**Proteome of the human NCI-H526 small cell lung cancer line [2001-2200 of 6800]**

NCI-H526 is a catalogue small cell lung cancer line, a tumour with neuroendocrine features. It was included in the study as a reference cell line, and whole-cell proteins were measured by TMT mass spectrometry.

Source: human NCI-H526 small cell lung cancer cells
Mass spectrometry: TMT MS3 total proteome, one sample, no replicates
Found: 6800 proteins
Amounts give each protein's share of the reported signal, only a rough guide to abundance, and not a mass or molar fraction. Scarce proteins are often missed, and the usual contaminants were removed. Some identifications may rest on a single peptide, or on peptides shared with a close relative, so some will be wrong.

2001. IFT27 Intraflagellar transport protein 27 homolog [Q9BW83] | 0.015%
2002. IREB2 Iron-responsive element-binding protein 2 [P48200] | 0.015%
2003. USP36 Ubiquitin carboxyl-terminal hydrolase 36 [Q9P275] | 0.015%
2004. PPIL3 Peptidyl-prolyl cis-trans isomerase-like 3 [Q9H2H8] | 0.015%
2005. MBD1 Methyl-CpG-binding domain protein 1 [Q9UIS9] | 0.015%
2006. PLAA Phospholipase A-2-activating protein [Q9Y263] | 0.015%
2007. PRKCD Protein kinase C delta type [Q05655] | 0.015%
2008. ANKFY1 Rabankyrin-5 [Q9P2R3] | 0.015%
2009. ERO1A ERO1-like protein alpha [Q96HE7] | 0.015%
2010. DBI Acyl-CoA-binding protein [P07108] | 0.015%
2011. GPATCH8 G patch domain-containing protein 8 [Q9UKJ3] | 0.015%
2012. CDC16 Cell division cycle protein 16 homolog [Q13042] | 0.015%
2013. GAR1 H/ACA ribonucleoprotein complex subunit 1 [Q9NY12] | 0.015%
2014. PYGO2 Pygopus homolog 2 [Q9BRQ0] | 0.015%
2015. KCNAB2 Voltage-gated potassium channel subunit beta-2 [Q13303] | 0.015%
2016. ECI1 Enoyl-CoA delta isomerase 1, mitochondrial [P42126] | 0.015%
2017. HINT3 Adenosine 5'-monophosphoramidase HINT3 [Q9NQE9] | 0.015%
2018. TAF6 Transcription initiation factor TFIID subunit 6 [P49848] | 0.015%
2019. MPI Mannose-6-phosphate isomerase [P34949] | 0.015%
2020. WDFY1 WD repeat and FYVE domain-containing protein 1 [Q8IWB7] | 0.015%
2021. SNRPC U1 small nuclear ribonucleoprotein C [P09234] | 0.015%
2022. AARSD1 Alanyl-tRNA editing protein Aarsd1 [Q9BTE6] | 0.015%
2023. GBA1 Lysosomal acid glucosylceramidase [P04062] | 0.015%
2024. CCNT2 Cyclin-T2 [O60583] | 0.014%
2025. FUNDC2 FUN14 domain-containing protein 2 [Q9BWH2] | 0.014%
2026. CAPG Macrophage-capping protein [P40121] | 0.014%
2027. ACY1 Aminoacylase-1 [Q03154] | 0.014%
2028. ZC3H18 Zinc finger CCCH domain-containing protein 18 [Q86VM9] | 0.014%
2029. NUP62 Nuclear pore glycoprotein p62 [P37198] | 0.014%
2030. OBI1 ORC ubiquitin ligase 1 [Q5W0B1] | 0.014%
2031. USP47 Ubiquitin carboxyl-terminal hydrolase 47 [Q96K76] | 0.014%
2032. RER1 Protein RER1 [O15258] | 0.014%
2033. NDUFB6 NADH dehydrogenase [ubiquinone] 1 beta subcomplex subunit 6 [O95139] | 0.014%
2034. FBXO22 F-box only protein 22 [Q8NEZ5] | 0.014%
2035. NMRAL1 NmrA-like family domain-containing protein 1 [Q9HBL8] | 0.014%
2036. RPRD1A Regulation of nuclear pre-mRNA domain-containing protein 1A [Q96P16] | 0.014%
2037. ARF1 ADP-ribosylation factor 1 [P84077] | 0.014%
2038. MRPL1 Large ribosomal subunit protein uL1m [Q9BYD6] | 0.014%
2039. ANKHD1 Ankyrin repeat and KH domain-containing protein 1 [Q8IWZ3] | 0.014%
2040. COMMD9 COMM domain-containing protein 9 [Q9P000] | 0.014%
2041. SYT7 Synaptotagmin-7 [O43581] | 0.014%
2042. CLTA Clathrin light chain A [P09496] | 0.014%
2043. DBNL Drebrin-like protein [Q9UJU6] | 0.014%
2044. POLR2C DNA-directed RNA polymerase II subunit RPB3 [P19387] | 0.014%
2045. SRI Sorcin [P30626] | 0.014%
2046. DNAJC11 DnaJ homolog subfamily C member 11 [Q9NVH1] | 0.014%
2047. NDUFA7 NADH dehydrogenase [ubiquinone] 1 alpha subcomplex subunit 7 [O95182] | 0.014%
2048. SH3GLB1 Endophilin-B1 [Q9Y371] | 0.014%
2049. PANK1 Pantothenate kinase 1 [Q8TE04] | 0.014%
2050. GEMIN4 Gem-associated protein 4 [P57678] | 0.014%
2051. MED1 Mediator of RNA polymerase II transcription subunit 1 [Q15648] | 0.014%
2052. MPHOSPH8 M-phase phosphoprotein 8 [Q99549] | 0.014%
2053. DCTPP1 dCTP pyrophosphatase 1 [Q9H773] | 0.014%
2054. PNPLA8 Calcium-independent phospholipase A2-gamma [Q9NP80] | 0.014%
2055. GRPEL2 GrpE protein homolog 2, mitochondrial [Q8TAA5] | 0.014%
2056. RAB15 Ras-related protein Rab-15 [P59190] | 0.014%
2057. ZC3H14 Zinc finger CCCH domain-containing protein 14 [Q6PJT7] | 0.014%
2058. GMFB Glia maturation factor beta [P60983] | 0.014%
2059. HDHD2 Haloacid dehalogenase-like hydrolase domain-containing protein 2 [Q9H0R4] | 0.014%
2060. MVK Mevalonate kinase [Q03426] | 0.014%
2061. PAIP1 Polyadenylate-binding protein-interacting protein 1 [Q9H074] | 0.014%
2062. PKN2 Serine/threonine-protein kinase N2 [Q16513] | 0.014%
2063. RANBP3 Ran-binding protein 3 [Q9H6Z4] | 0.014%
2064. DNAAF10 Dynein axonemal assembly factor 10 [Q96MX6] | 0.014%
2065. G3BP2 Ras GTPase-activating protein-binding protein 2 [Q9UN86] | 0.014%
2066. MYL6B Myosin light chain 6B [P14649] | 0.014%
2067. ARHGAP32 Rho GTPase-activating protein 32 [A7KAX9] | 0.014%
2068. TMEM33 Transmembrane protein 33 [P57088] | 0.014%
2069. VPS13A Intermembrane lipid transfer protein VPS13A [Q96RL7] | 0.014%
2070. RRP9 U3 small nucleolar RNA-interacting protein 2 [O43818] | 0.014%
2071. KDM3A Lysine-specific demethylase 3A [Q9Y4C1] | 0.014%
2072. NDUFS6 NADH dehydrogenase [ubiquinone] iron-sulfur protein 6, mitochondrial [O75380] | 0.014%
2073. SMC5 Structural maintenance of chromosomes protein 5 [Q8IY18] | 0.014%
2074. CDK2 Cyclin-dependent kinase 2 [P24941] | 0.014%
2075. COPZ1 Coatomer subunit zeta-1 [P61923] | 0.014%
2076. CBX1 Chromobox protein homolog 1 [P83916] | 0.014%
2077. FOXP4 Forkhead box protein P4 [Q8IVH2] | 0.014%
2078. TRIP12 E3 ubiquitin-protein ligase TRIP12 [Q14669] | 0.014%
2079. PLCB4 1-phosphatidylinositol 4,5-bisphosphate phosphodiesterase beta-4 [Q15147] | 0.014%
2080. PCCA Propionyl-CoA carboxylase alpha chain, mitochondrial [P05165] | 0.014%
2081. KNSTRN Small kinetochore-associated protein [Q9Y448] | 0.014%
2082. RPS15A Small ribosomal subunit protein uS8 [P62244] | 0.014%
2083. MAD2L1 Mitotic spindle assembly checkpoint protein MAD2A [Q13257] | 0.014%
2084. SFXN2 Sideroflexin-2 [Q96NB2] | 0.014%
2085. RPS14 Small ribosomal subunit protein uS11 [P62263] | 0.014%
2086. MORC3 MORC family CW-type zinc finger protein 3 [Q14149] | 0.014%
2087. CELF2 CUGBP Elav-like family member 2 [O95319] | 0.014%
2088. ARL6 ADP-ribosylation factor-like protein 6 [Q9H0F7] | 0.014%
2089. PTK7 Inactive tyrosine-protein kinase 7 [Q13308] | 0.014%
2090. DUS1L tRNA-dihydrouridine(16/17) synthase [NAD(P)(+)]-like [Q6P1R4] | 0.014%
2091. GM2A Ganglioside GM2 activator [P17900] | 0.014%
2092. SRRM1 Serine/arginine repetitive matrix protein 1 [Q8IYB3] | 0.014%
2093. RCN2 Reticulocalbin-2 [Q14257] | 0.014%
2094. RHOT1 Mitochondrial Rho GTPase 1 [Q8IXI2] | 0.014%
2095. RCOR2 REST corepressor 2 [Q8IZ40] | 0.014%
2096. PCF11 Pre-mRNA cleavage complex 2 protein Pcf11 [O94913] | 0.014%
2097. RPS28 Small ribosomal subunit protein eS28 [P62857] | 0.014%
2098. CDK13 Cyclin-dependent kinase 13 [Q14004] | 0.014%
2099. GNA11 Guanine nucleotide-binding protein subunit alpha-11 [P29992] | 0.014%
2100. TRA2A Transformer-2 protein homolog alpha [Q13595] | 0.014%
2101. DCAF16 DDB1- and CUL4-associated factor 16 [Q9NXF7] | 0.014%
2102. STAU2 Double-stranded RNA-binding protein Staufen homolog 2 [Q9NUL3] | 0.014%
2103. TUBB1 Tubulin beta-1 chain [Q9H4B7] | 0.014%
2104. MIA2 Melanoma inhibitory activity protein 2 [Q96PC5] | 0.014%
2105. CISD2 CDGSH iron-sulfur domain-containing protein 2 [Q8N5K1] | 0.014%
2106. DHFR2 Dihydrofolate reductase 2, mitochondrial [Q86XF0] | 0.014%
2107. MCCC1 Methylcrotonoyl-CoA carboxylase subunit alpha, mitochondrial [Q96RQ3] | 0.014%
2108. DNAJC9 DnaJ homolog subfamily C member 9 [Q8WXX5] | 0.014%
2109. EXOSC8 Exosome complex component RRP43 [Q96B26] | 0.014%
2110. LGALS3BP Galectin-3-binding protein [Q08380] | 0.014%
2111. SORBS2 Sorbin and SH3 domain-containing protein 2 [O94875] | 0.014%
2112. ATP6V1E1 V-type proton ATPase subunit E 1 [P36543] | 0.014%
2113. NDUFAF4 NADH dehydrogenase [ubiquinone] 1 alpha subcomplex assembly factor 4 [Q9P032] | 0.014%
2114. TMEM97 Sigma intracellular receptor 2 [Q5BJF2] | 0.014%
2115. CLEC16A Protein CLEC16A [Q2KHT3] | 0.014%
2116. MCCC2 Methylcrotonoyl-CoA carboxylase beta chain, mitochondrial [Q9HCC0] | 0.014%
2117. TMX2 Thioredoxin-related transmembrane protein 2 [Q9Y320] | 0.014%
2118. CPD Carboxypeptidase D [O75976] | 0.014%
2119. PKLR Pyruvate kinase PKLR [P30613] | 0.014%
2120. GSK3A Glycogen synthase kinase-3 alpha [P49840] | 0.014%
2121. CPLX2 Complexin-2 [Q6PUV4] | 0.014%
2122. ATOX1 Copper transport protein ATOX1 [O00244] | 0.014%
2123. CWC22 Pre-mRNA-splicing factor CWC22 homolog [Q9HCG8] | 0.014%
2124. UTP25 U3 small nucleolar RNA-associated protein 25 homolog [Q68CQ4] | 0.014%
2125. RASA1 Ras GTPase-activating protein 1 [P20936] | 0.014%
2126. CLPX ATP-dependent clpX-like chaperone, mitochondrial [O76031] | 0.014%
2127. RALGAPA2 Ral GTPase-activating protein subunit alpha-2 [Q2PPJ7] | 0.014%
2128. RALA Ras-related protein Ral-A [P11233] | 0.014%
2129. NDUFB10 NADH dehydrogenase [ubiquinone] 1 beta subcomplex subunit 10 [O96000] | 0.014%
2130. SNX15 Sorting nexin-15 [Q9NRS6] | 0.014%
2131. CCDC86 Coiled-coil domain-containing protein 86 [Q9H6F5] | 0.014%
2132. SFSWAP Splicing factor, suppressor of white-apricot homolog [Q12872] | 0.014%
2133. TSEN34 tRNA-splicing endonuclease subunit Sen34 [Q9BSV6] | 0.013%
2134. NOL3 Nucleolar protein 3 [O60936] | 0.013%
2135. OTULIN Ubiquitin thioesterase otulin [Q96BN8] | 0.013%
2136. POLB DNA polymerase beta [P06746] | 0.013%
2137. MPHOSPH10 U3 small nucleolar ribonucleoprotein protein MPP10 [O00566] | 0.013%
2138. DUSP3 Dual specificity protein phosphatase 3 [P51452] | 0.013%
2139. NOL11 Nucleolar protein 11 [Q9H8H0] | 0.013%
2140. EXOSC3 Exosome complex component RRP40 [Q9NQT5] | 0.013%
2141. ANK3 Ankyrin-3 [Q12955] | 0.013%
2142. USF2 Upstream stimulatory factor 2 [Q15853] | 0.013%
2143. HIP1R Huntingtin-interacting protein 1-related protein [O75146] | 0.013%
2144. BPNT1 3'(2'),5'-bisphosphate nucleotidase 1 [O95861] | 0.013%
2145. MTRES1 Mitochondrial transcription rescue factor 1 [Q9P0P8] | 0.013%
2146. RAB3C Ras-related protein Rab-3C [Q96E17] | 0.013%
2147. METTL14 N(6)-adenosine-methyltransferase non-catalytic subunit METTL14 [Q9HCE5] | 0.013%
2148. TCEAL3 Transcription elongation factor A protein-like 3 [Q969E4] | 0.013%
2149. BPGM Bisphosphoglycerate mutase [P07738] | 0.013%
2150. PGM3 Phosphoacetylglucosamine mutase [O95394] | 0.013%
2151. NUDT9 ADP-ribose pyrophosphatase, mitochondrial [Q9BW91] | 0.013%
2152. SEC61A1 Protein transport protein Sec61 subunit alpha isoform 1 [P61619] | 0.013%
2153. DNTTIP2 Deoxynucleotidyltransferase terminal-interacting protein 2 [Q5QJE6] | 0.013%
2154. HPF1 Histone PARylation factor 1 [Q9NWY4] | 0.013%
2155. BCL9 B-cell CLL/lymphoma 9 protein [O00512] | 0.013%
2156. CRKL Crk-like protein [P46109] | 0.013%
2157. CDK9 Cyclin-dependent kinase 9 [P50750] | 0.013%
2158. MAST4 Microtubule-associated serine/threonine-protein kinase 4 [O15021] | 0.013%
2159. ECHS1 Enoyl-CoA hydratase, mitochondrial [P30084] | 0.013%
2160. FKBP15 FK506-binding protein 15 [Q5T1M5] | 0.013%
2161. RPL36 Large ribosomal subunit protein eL36 [Q9Y3U8] | 0.013%
2162. IVNS1ABP Influenza virus NS1A-binding protein [Q9Y6Y0] | 0.013%
2163. CUL2 Cullin-2 [Q13617] | 0.013%
2164. ZNRD2 Protein ZNRD2 [O60232] | 0.013%
2165. PDXP Chronophin [Q96GD0] | 0.013%
2166. COX5A Cytochrome c oxidase subunit 5A, mitochondrial [P20674] | 0.013%
2167. ABR Active breakpoint cluster region-related protein [Q12979] | 0.013%
2168. DHX29 ATP-dependent RNA helicase DHX29 [Q7Z478] | 0.013%
2169. ARPP19 cAMP-regulated phosphoprotein 19 [P56211] | 0.013%
2170. MRPL45 Large ribosomal subunit protein mL45 [Q9BRJ2] | 0.013%
2171. ATP2B4 Plasma membrane calcium-transporting ATPase 4 [P23634] | 0.013%
2172. CNOT11 CCR4-NOT transcription complex subunit 11 [Q9UKZ1] | 0.013%
2173. CISD3 CDGSH iron-sulfur domain-containing protein 3, mitochondrial [P0C7P0] | 0.013%
2174. ALKBH5 RNA demethylase ALKBH5 [Q6P6C2] | 0.013%
2175. ILVBL 2-hydroxyacyl-CoA lyase 2 [A1L0T0] | 0.013%
2176. AP3S1 AP-3 complex subunit sigma-1 [Q92572] | 0.013%
2177. NUDT19 Acyl-coenzyme A diphosphatase NUDT19 [A8MXV4] | 0.013%
2178. DAP3 Small ribosomal subunit protein mS29 [P51398] | 0.013%
2179. MTFR1L Mitochondrial fission regulator 1-like [Q9H019] | 0.013%
2180. NDRG3 Protein NDRG3 [Q9UGV2] | 0.013%
2181. NARS2 Asparaginyl-tRNA synthetase [Q96I59] | 0.013%
2182. TAF7 Transcription initiation factor TFIID subunit 7 [Q15545] | 0.013%
2183. NIPBL Nipped-B-like protein [Q6KC79] | 0.013%
2184. SUMO2 Small ubiquitin-related modifier 2 [P61956] | 0.013%
2185. VPS26B Vacuolar protein sorting-associated protein 26B [Q4G0F5] | 0.013%
2186. GSTK1 Glutathione S-transferase kappa 1 [Q9Y2Q3] | 0.013%
2187. NOL7 U3 small nucleolar RNA-associated protein NOL7 [Q9UMY1] | 0.013%
2188. POLA1 DNA polymerase alpha catalytic subunit [P09884] | 0.013%
2189. RAB6A Ras-related protein Rab-6A [P20340] | 0.013%
2190. MRPS27 Small ribosomal subunit protein mS27 [Q92552] | 0.013%
2191. PHF10 PHD finger protein 10 [Q8WUB8] | 0.013%
2192. IL16 Pro-interleukin-16 [Q14005] | 0.013%
2193. PTBP1 Polypyrimidine tract-binding protein 1 [P26599] | 0.013%
2194. RAB11FIP1 Rab11 family-interacting protein 1 [Q6WKZ4] | 0.013%
2195. STRIP1 Striatin-interacting protein 1 [Q5VSL9] | 0.013%
2196. RIDA 2-iminobutanoate/2-iminopropanoate deaminase [P52758] | 0.013%
2197. NDUFB8 NADH dehydrogenase [ubiquinone] 1 beta subcomplex subunit 8, mitochondrial [O95169] | 0.013%
2198. SAP130 Histone deacetylase complex subunit SAP130 [Q9H0E3] | 0.013%
2199. CARM1 Histone-arginine methyltransferase CARM1 [Q86X55] | 0.013%
2200. NCBP2 Nuclear cap-binding protein subunit 2 [P52298] | 0.013%